Morf4l1 (Mortality factor 4-like protein 1), Mus musculus [P60762]

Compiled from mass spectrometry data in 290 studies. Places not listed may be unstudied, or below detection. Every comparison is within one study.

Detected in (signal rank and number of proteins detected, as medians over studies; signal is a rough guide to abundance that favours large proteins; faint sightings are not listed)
• E0771 cells — rank 650 of 6000 (1 study)
• embryo — rank 1100 of 5400 (2 studies, 960 to 1200)
• Th17 cells — rank 1200 of 6000 (1 study)
• round spermatids — rank 1200 of 6100 (2 studies, 1200 to 1300)
• retinal progenitor cells — rank 1100 of 4700 (1 study)
• head — rank 1300 of 5800 (1 study)
• pluripotent stem cells — rank 1600 of 7000 (1 study)
• J774A.1 cells — rank 1500 of 5900 (1 study)
• anterior presomitic mesoderm — rank 1800 of 7500 (1 study)
• somites — rank 1800 of 7500 (1 study)
• AML cells — rank 1600 of 5600 (1 study)
• embryonic stem cells — rank 1500 of 5000 (24 studies, middle half 1200 to 1800)
• blood progenitor cells — rank 2000 of 8300 (1 study)
• gastruloids — rank 1600 of 5000 (1 study)
• pancreatic cancer organoids — rank 1600 of 5100 (1 study)
• spinal cord neural stem cells — rank 1700 of 5400 (1 study)
• microglia — rank 1900 of 6700 (6 studies, 1300 to 5300)
• posterior presomitic mesoderm — rank 2000 of 7400 (1 study)
• Hoxb8 progenitor cells — rank 1600 of 4800 (1 study)
• lung tumor — rank 1600 of 4400 (1 study)
• spleen B cells — rank 1800 of 5900 (2 studies, 1800 to 1900)
• testis — rank 1900 of 5900 (7 studies, 1400 to 3200)
• cortical GFP-negative cells — rank 1500 of 3900 (2 studies, 1200 to 1900)
• T cells — rank 1900 of 6100 (3 studies, 1300 to 2900)
• immortalized macrophages — rank 1700 of 4900 (1 study)
• neural stem cells — rank 1600 of 4000 (3 studies, 720 to 2800)
• activated B cells — rank 2200 of 7800 (2 studies, 1700 to 2700)
• B cells — rank 2000 of 6000 (3 studies, 1700 to 3000)
• neuroblastoma tumor — rank 2400 of 8200 (2 studies, 2000 to 2700)
• MutuDC cells — rank 2100 of 6400 (1 study)
• CGR8 cells — rank 2100 of 6000 (1 study)
• Hoxb8-FL cells — rank 1400 of 2600 (1 study)
• preCFU-E bone marrow progenitors — rank 1800 of 4400 (1 study)
• naive CD8+ T cells — rank 1900 of 4700 (2 studies, 1700 to 2100)
• marginal zone B cells — rank 2000 of 4900 (1 study)
• pre-B cells — rank 1600 of 3100 (1 study)
• splenic marginal zone B cells — rank 2000 of 4900 (1 study)
• ML-1 cells — rank 2400 of 7000 (1 study)
• natural killer cells — rank 1900 of 4600 (2 studies, 1800 to 2000)
• cytotoxic T cells — rank 2300 of 6600 (5 studies, 2000 to 3100)
• activated CD4+ T cells — rank 2000 of 4800 (1 study)
• CD4+ T cells — rank 2300 of 6600 (8 studies, middle half 1900 to 2500)
• CD8+ T cells — rank 2400 of 6700 (11 studies, middle half 1700 to 2500)
• pancreatic epithelial cells — rank 2100 of 5400 (1 study)
• immortalized bone marrow-derived macrophages — rank 1900 of 4300 (4 studies, 1000 to 2600)
• Neuro-2a cells — rank 2500 of 7200 (2 studies, 2400 to 2700)
• inhibitory forebrain neurons — rank 1800 of 3800 (1 study)
• liver sinusoidal endothelial cells — rank 2400 of 6500 (1 study)
• spleen — rank 2700 of 8100 (7 studies, 1600 to 5400)
• B16-F10 cells — rank 2700 of 7400 (1 study)
• lymph node T cells — rank 2700 of 7000 (1 study)
• lens — rank 1800 of 3200 (1 study)
• preMegE bone marrow progenitors — rank 2200 of 4200 (1 study)
• fibroblasts — rank 2700 of 6400 (2 studies, 2300 to 3000)
• bone marrow monocytes — rank 2200 of 4200 (1 study)
• cultured microglia — rank 2800 of 7000 (1 study)
• tenocytes — rank 2600 of 6200 (1 study)
• thymus — rank 3000 of 7900 (2 studies, 2900 to 3000)
• muscle stem cells — rank 2600 of 5900 (2 studies, 2300 to 2800)
• T-cell blasts — rank 2200 of 4100 (1 study)
• BMA3.1A7 cells — rank 2500 of 5500 (1 study)
• IMG microglial cells — rank 3000 of 7700 (2 studies, 2300 to 3700)
• heart left ventricle — rank 2500 of 5100 (1 study)
• BV-2 cells — rank 2700 of 6200 (3 studies, 1700 to 4600)
• embryonic fibroblasts — rank 2800 of 6500 (16 studies, middle half 2600 to 3400)
• C2C12 cells — rank 3000 of 7200 (1 study)
• colon epithelium (Mus musculus with Citrobacter rodentium) — rank 2800 of 6300 (1 study)
• NIH-3T3 cells — rank 2800 of 6200 (4 studies, 2400 to 3200)
• neural retina — rank 2800 of 6200 (2 studies, 2700 to 2900)
• colon — rank 3300 of 8800 (3 studies, 2500 to 5000)
• CLU177 cells — rank 2300 of 4100 (1 study)
• RAW264.7 cells — rank 2800 of 6200 (1 study)
• bone marrow pro/pre-B cells — rank 2300 of 4200 (1 study)
• MIN6 cells — rank 3300 of 8300 (1 study)
• peritoneal macrophages — rank 3000 of 6800 (1 study)
• spermatogonia — rank 2800 of 5900 (2 studies, 2600 to 2900)
• small intestine — rank 3000 of 6900 (1 study)
• forebrain excitatory neurons — rank 2500 of 4700 (1 study)
• blastocyst — rank 2400 of 4400 (3 studies, 2100 to 3600)
• naive CD4+ T cells — rank 2000 of 3100 (1 study)
• spinal cord macrophages — rank 3400 of 8400 (1 study)
• Th2 cells — rank 3100 of 7200 (2 studies, 2200 to 4000)
• cardiac outflow tract — rank 2900 of 6200 (1 study)
• NSC-34 cells — rank 3000 of 6300 (1 study)
• hippocampal neurons — rank 3400 of 8000 (1 study)
• spermatocytes — rank 3200 of 7000 (1 study)
• mIMCD-3 cells — rank 2700 of 5100 (2 studies, 2200 to 3300)
• B16 cells — rank 2900 of 5600 (1 study)
• MEF cells — rank 2800 of 5100 (1 study)
• cortical neurons (Mus musculus with West Nile virus) — rank 2700 of 4800 (1 study)
• blood myeloid cells — rank 3000 of 6000 (1 study)
• heart — rank 2500 of 4200 (3 studies, 2200 to 4600)
• embryonic cerebral cortex — rank 3100 of 6200 (2 studies, 2900 to 3300)
• bone marrow neutrophils — rank 2600 of 4200 (1 study)
• GT1-7 cells — rank 2600 of 4200 (1 study)
• nucleus pulposus — rank 2600 of 4300 (1 study)
• Ba/F3 cells — rank 3000 of 5300 (2 studies, 2500 to 3400)
• peritoneal exudate cells — rank 2800 of 4700 (1 study)
• hematopoietic progenitor cells — rank 3300 of 6600 (1 study)
• skin fibroblasts — rank 3000 of 5400 (1 study)
• prefrontal cortex — rank 3200 of 6200 (1 study)
• primary myoblasts — rank 3200 of 6000 (1 study)
• spinal cord stem cell cultures — rank 2900 of 4900 (1 study)
• embryo head — rank 3600 of 7400 (1 study)
• cortical neurons — rank 3400 of 6500 (4 studies, 2500 to 3800)
• glomerulus — rank 3700 of 7400 (2 studies, 2300 to 5100)
• bone marrow-derived macrophages — rank 3400 of 6300 (6 studies, 2600 to 5200)
• small cell lung cancer cells — rank 3300 of 5700 (1 study)
• retina — rank 3000 of 4800 (7 studies, 2100 to 4400)
• bone marrow inflammatory monocytes — rank 3600 of 6700 (1 study)
• bEnd.3 cells — rank 3300 of 5600 (1 study)
• glomerular endothelial cells — rank 2800 of 4000 (1 study)
• pancreatic islets — rank 3700 of 7200 (4 studies, 3100 to 4000)
• γδT17 cells — rank 3500 of 6100 (1 study)
• lung fibroblasts — rank 3700 of 7100 (1 study)
• neocortex — rank 3200 of 5100 (1 study)
• kidney — rank 4000 of 8100 (4 studies, 1600 to 5000)
• LM3 cells — rank 3400 of 5800 (1 study)
• splenic red pulp macrophages — rank 3600 of 6400 (1 study)
• intestine — rank 4000 of 7800 (2 studies, 3500 to 4500)
• forebrain — rank 4000 of 7600 (1 study)
• liver — rank 3700 of 6400 (20 studies, middle half 3500 to 4400)
• mammary xenograft tumor (Homo sapiens with Mus musculus) — rank 4400 of 8100 (1 study)
• pericytes — rank 3500 of 5000 (1 study)
• ovary — rank 4100 of 6900 (2 studies, 3500 to 4700)
• hepatocytes — rank 4200 of 7100 (2 studies, 4100 to 4300)
• colon epithelial cells — rank 4100 of 6800 (3 studies, 2800 to 5100)
• preosteoclasts — rank 3700 of 5600 (1 study)
• cerebellum — rank 4100 of 6500 (4 studies, 2200 to 4200)
• brain endothelial cells — rank 4100 of 6400 (2 studies, 3300 to 4800)
• N9 microglia — rank 4100 of 6300 (1 study)
• primary neurons — rank 4900 of 9200 (1 study)
• hippocampus — rank 4000 of 6000 (2 studies, 3300 to 4700)
• kidney tubules — rank 4100 of 6100 (2 studies, 3600 to 4600)
• astrocytes — rank 4400 of 6800 (2 studies, 3800 to 4900)
• hepatoma cells — rank 4900 of 8600 (1 study)
• kidney glomerulus — rank 5100 of 8800 (1 study)
• cortical astrocytes — rank 4400 of 6500 (1 study)
• lung — rank 5000 of 8200 (6 studies, 2900 to 5900)
• thoracic aorta — rank 5000 of 7900 (1 study)
• brain — rank 5300 of 8600 (4 studies, 1500 to 5600)
• glomeruli — rank 5700 of 9700 (1 study)
• Hepa 1-6 cells — rank 5100 of 7800 (1 study)
• striatum — rank 6000 of 8800 (1 study)

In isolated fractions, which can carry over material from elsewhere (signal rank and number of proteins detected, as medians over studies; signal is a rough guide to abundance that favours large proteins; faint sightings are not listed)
• embryonic stem cells, nuclear extract — rank 370 of 3200 (2 studies, 350 to 390)
• pachytene/diplotene/diakinesis spermatocytes, chromatin — rank 400 of 2000 (1 study)
• embryonic stem cells, nucleus — rank 670 of 5400 (2 studies, 440 to 890)
• embryonic stem cells, chromatin — rank 620 of 3500 (5 studies, 330 to 920)
• pluripotent stem cells, chromatin — rank 910 of 5600 (1 study)
• forebrain excitatory neurons, nucleus — rank 630 of 2100 (1 study)
• early differentiated embryonic stem cells, chromatin — rank 910 of 4200 (1 study)
• epiblast stem cells, chromatin — rank 1000 of 4000 (1 study)
• C2C12 cells, nucleus — rank 1500 of 5800 (1 study)
• bone marrow, cytoplasm — rank 1700 of 7300 (1 study)

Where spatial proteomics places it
• nuclear chromatin — E14TG2a cells
• chromatin — E14TG2a cells

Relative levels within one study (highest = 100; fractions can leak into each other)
• microglia 100, cultured microglia 19, BV-2 cells 7
• fractions of neural stem cells: nucleus 100, whole 31, cytosol 30

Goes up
• LPS and IL-4 (24 h) vs naive [CD19+ B cells sorted from lymph nodes of adult C57BL/6 mice]: 1.6x (n=3)
• blastocyst vs full-grown oocyte [blastocysts from C57BL/6J female x PWK/PhJ male mice, cultured in vitro from 8-cell embryos vs full-grown oocytes of C57BL/6J female mice]: quantified only in Blastocyst (n=2)
• Acly shRNA knockdown vs control [mouse C3H10T1/2 cells]: 1.9x (n=3)
• NAE1 knockout vs wild type [activated CD8+ T cells from mice]: 4x (n=4)
• MLN4924 vs untreated wild type [activated CD8+ T cells from mice]: 3.9x (n=4)
• 48 h vs 0 h [mouse embryonic stem cell-derived gastruloids]: 1.6x (n=3)
• 72 h vs 0 h [mouse embryonic stem cell-derived gastruloids]: 1.6x (n=3)
• 96 h vs 0 h [mouse embryonic stem cell-derived gastruloids]: 1.7x (n=3)
• 120 h vs 0 h [mouse embryonic stem cell-derived gastruloids]: 1.6x (n=3)
• LPS (24 h) vs untreated, in MARCKS knockout cells [immortalized mouse macrophages with CRISPR MARCKS knockout]: 1.6x (n=3)
• IL-4 and IL-33 vs untreated [cultured primary mouse mast cells]: 1.5x (n=4)
• tirapazamine-resistant subline (kept in 5 µM tirapazamine) vs parental line [mouse MH22a hepatoma cells]: 1.4x (n=3)
• RNF185 shRNA knockdown vs empty pLKO vector control [mouse prostate cancer MPC3 cells]: 1.6x (n=3)
• 10% vs 1% fetal calf serum (48 h) [mouse NIH 3T3 fibroblasts]: 4.6x (n=3)
• valinomycin vs vehicle [mouse NIH-3T3 fibroblasts]: quantified only in Valinomycin (n=3)
• cerulein-induced acute pancreatitis vs sham [pancreas of mice]: 1.5x (n=6)
• early pachytene vs zygotene spermatocytes [sorted male germ cells from mouse testis]: 2.2x (n=3)

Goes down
• Eif4a1 knockout vs wild type [splenic B cells from Cd23-cre mice activated for 24 h on CD40L-expressing feeder cells with IL-4]: 1.5x (n=3)
• quizartinib (24 h) vs untreated [mouse Ba/F3 cells expressing FLT3-ITD with the insertion in the tyrosine kinase domain]: 1.8x (n=4)
• Compound 27 Elovl1 inhibitor (7 days) vs vehicle [membrane fraction of bone marrow cells from INR leukemic mice co-cultured with bone marrow endothelial cells]: 3.4x (n=3)
• 4 weeks vs 1 week of age [brain of C57BL/6J mice]: 2.1x (n=9)
• FOXK1 overexpression vs empty vector, both activated with CD3/CD28 for 48 h [primary CD4+ T cells from mice transduced with a Foxk1 vector vs primary CD4+ T cells from mice transduced with an empty vector]: 1.9x (n=4)
• cycloheximide vs none, during 4.5 h anti-CD3 restimulation, wild type [in vitro activated cytotoxic T lymphocytes from mouse, maintained in IL-2]: 2.1x (n=4)
• cycloheximide vs none, during 4.5 h anti-CD3 restimulation, Usp30 knockout [in vitro activated cytotoxic T lymphocytes from mouse, maintained in IL-2]: 1.7x (n=4)
• 200 nM halofuginone (5 h) vs untreated, in eIF2α S/S cells [mouse embryonic fibroblasts with wild-type eIF2α (S/S)]: 2.2x (n=2)
• 200 nM halofuginone (5 h) vs untreated, in eIF2α A/A cells [mouse embryonic fibroblasts with non-phosphorylatable eIF2α (S51A, A/A)]: 2x (n=2)
• day 4 neutrophils vs day 0 progenitors, control cells [neutrophils differentiated from mouse Hoxb8 cells for 4 days vs mouse Hoxb8 cell-derived progenitors, before differentiation]: 2.5x (n=3)
• differentiated enterocyte-like state (Wnt inhibition with IWP-2) vs crypt-like state (Wnt stimulation with CHIR99021) [mini-gut organoids grown from mouse Lgr5+ intestinal stem cells in Matrigel]: 1.8x (n=3)
• differentiated (Wnt inhibition, IWP-2) vs crypt-like (Wnt stimulation, CHIR99021) [mini-gut organoids grown in Matrigel from mouse Lgr5+ intestinal stem cells]: 1.7x (n=3)
• 4 weeks vs 1 week of age [kidney of C57BL/6J mice]: 1.7x (n=10)
• postnatal day 1 vs embryonic day 15.5, wild type [whole lenses of postnatal day 1 C57BL/6J mice vs whole lenses of embryonic day 15.5 C57BL/6J mice]: 1.7x (n=3)
• Neisseria OMVs (50 µg/mL, 24 h) vs PBS [mouse macrophages in culture]: 3.6x (n=3)
• CpG vs mock [MutuDC dendritic cell line from mouse]: 1.9x (n=3)
• E15.5 vs E14 [neocortex lysate of CD-1 mice]: 1.6x (n=3)
• beta-cell Vps41 knockout vs floxed control [pancreatic islets of female mice]: 1.5x (n=3)
• Pkp2 conditional knockout vs control [right ventricle of mice]: 1.3x (n=5)
• NHWD870 (4 mg/kg, 3 weeks) vs untreated [testis of six-week-old male C57 mice]: 1.3x (n=3)

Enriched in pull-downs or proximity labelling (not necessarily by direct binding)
• EdU pulse-chase (2 h) vs DMSO control with 2 h chase [streptavidin pull-downs of EdU-labelled DNA-bound proteins from murine polyomavirus-infected C57 mouse embryonic fibroblasts]: 4.4x (n=5)
• wild-type HDAC1-Flag pull-down vs no-rescue control pull-down [anti-FLAG pull-downs from Hdac1/2 double-knockout mouse embryonic stem cells]: 3.2x (n=4)

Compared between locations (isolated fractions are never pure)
• CD11b-high vs CD11b-low precursors, both from control mice [Mus musculus bone marrow monocytes]: 2.1x lower (n=4)
• nuclear extract vs cytosolic fraction [fractions of E14 mouse embryonic stem cells]: 18x higher (n=2)
• lung vs liver, ZT7 [Mus musculus nuclear extract]: 1.6x lower (n=3)
• nucleus vs whole cell input [mouse neural stem cells]: 3.3x higher (n=4)
• nucleus vs cytosol [mouse neural stem cells]: 3.3x higher (n=4)
• TIS vs parental cell lysate [Mus musculus T-cell blasts]: quantified only in CD4 T cells (n=3)
• TIS vs parental cell lysate [Mus musculus T-cell blasts]: 92x lower (n=3)
• exosomes vs parental cell lysate [Mus musculus T-cell blasts]: quantified only in CD8 T cells (n=3)

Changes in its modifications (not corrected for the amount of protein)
• S138 phosphorylation (P60762): high KCl (56 mM, 5 min) vs low KCl (5.6 mM, 5 min) [cultured hippocampal neurons from mouse embryos (DIV21)]: 3.6x higher (n=4)
• S138 phosphorylation (P60762): pilocarpine-induced status epilepticus vs mock treatment, both 24 h after, diazepam given to both [hippocampus of adult male C57BL/6N mice]: 1.4x lower (n=4)